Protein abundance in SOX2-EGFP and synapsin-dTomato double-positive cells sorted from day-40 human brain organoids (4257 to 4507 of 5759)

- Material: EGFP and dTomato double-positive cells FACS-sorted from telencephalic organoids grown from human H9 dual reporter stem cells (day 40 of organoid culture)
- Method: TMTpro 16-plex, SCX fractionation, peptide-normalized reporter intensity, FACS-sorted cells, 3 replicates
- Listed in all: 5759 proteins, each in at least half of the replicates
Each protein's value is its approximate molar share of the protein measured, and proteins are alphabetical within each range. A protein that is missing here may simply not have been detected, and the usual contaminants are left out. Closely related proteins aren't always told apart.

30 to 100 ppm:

- ACADS
- ARMCX1
- ARSB
- AVL9
- CACNB3
- CADM1
- CASP2
- CDK4
- CPD
- CREBBP
- DICER1
- DSN1
- EARS2
- EP300
- ESS2
- FAHD2A
- FHIP2A
- GTF2H2
- HOMER1
- INTS7
- KCTD7
- KIF11
- MAP2K7
- MCAT
- MCM3AP
- MIEF1
- NEU1
- NFIC
- OS9
- PHF8
- PRMT9
- RBKS
- RBM7
- RERE
- SCRN2
- SCRT1
- SLC39A6
- SPG7
- STK38L
- TBC1D9B
- TMCC1
- TOP3B
- TRIP13

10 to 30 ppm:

- ACBD5
- ALG1
- ANKRD44
- AP5M1
- APOE
- ASAP1
- ATAD2
- ATP2B4
- AVEN
- B3GLCT
- BCL9
- BEND5
- BRAT1
- BRF1
- BTBD17
- BUD13
- C1orf198
- C9orf72
- CAMKK2
- CBR3
- CC2D1A
- CCNL2
- CDCA7L
- CDK7
- CHD1
- CLUH
- CMIP
- COG2
- COPS7A
- COQ7
- COQ8B
- CPEB4
- CTNND2
- CXXC5
- DDI2
- DDX55
- DHRS13
- DHX37
- DHX8
- DMAC2
- DNAL4
- EAPP
- EFNB2
- EFS
- ELOVL5
- ENC1
- EOMES
- EPB41L5
- EPHX2
- ERCC3
- ERCC4
- ERCC5
- ETFDH
- F8A1
- FAM117B
- FARS2
- FBXL18
- FGFBP3
- FNBP1
- GAB1
- GKAP1
- GNA12
- GNB1L
- GPC1
- GPRASP2
- GPRIN1
- HARS2
- HAUS1
- HAUS8
- HELLS
- HTT
- IFT140
- INF2
- INTS6
- ISG20L2
- ITCH
- JAM2
- JMY
- KALRN
- KANSL3
- KATNB1
- KCTD10
- KCTD21
- KIFC1
- KXD1
- L3MBTL3
- LAGE3
- LARP4
- LIMD1
- LMF2
- LPCAT3
- MAN2B2
- MARCHF6
- MLYCD
- MRPS10
- MTARC2
- MTHFD1L
- MTOR
- N4BP1
- NCAN
- NCKIPSD
- NDUFAF7
- NECAB2
- NEDD1
- NEMP1
- NF2
- NGLY1
- NLE1
- NOL3
- NOP14
- NR2C2AP
- NR2E1
- NSMCE1
- NT5C3B
- NUF2
- PCGF1
- PCK2
- PHF12
- PIK3C3
- PIK3R4
- PIP4P2
- PIP5K1A
- PITPNM1
- PKNOX1
- PLCB3
- PLCH1
- PLOD2
- PMS2
- POLR3A
- POU3F2
- PPFIA2
- PPIC
- PPP2CB
- PPP6R2
- PYGO1
- QTRT2
- RAB31
- RALBP1
- RAP2B
- RAPGEF1
- RAPH1
- RAVER2
- RFXAP
- RPTOR
- RRM2B
- SCAF11
- SCLY
- SCML2
- SCRIB
- SDAD1
- SEC61A1
- SELENOK
- SENP7
- SHMT1
- SLC41A3
- SLU7
- SMARCA2
- SNIP1
- SNX30
- SPINDOC
- SPOUT1
- SPTLC2
- SRGAP1
- STK25
- STX16
- SYT11
- TADA3
- TAMM41
- TANC2
- TCF3
- TEAD1
- THAP12
- TIMM17B
- TMEM230
- TRAPPC11
- TRIP4
- TRMT2A
- TSPAN7
- TTI2
- TXNDC15
- TXNDC16
- UAP1
- UBAC2
- UBAP2
- VCAN
- VPS35L
- VPS41
- WDHD1
- WDR11
- WDR3
- WDR46
- WDR54
- WDR89
- WRAP53
- XPO4
- XPR1
- YME1L1
- ZBED1
- ZBTB33
- ZDHHC6
- ZNF146
- ZNF414
- ZNF516
- ZNF581
- ZNF672
- ZNF687
- ZNF8
- ZNHIT3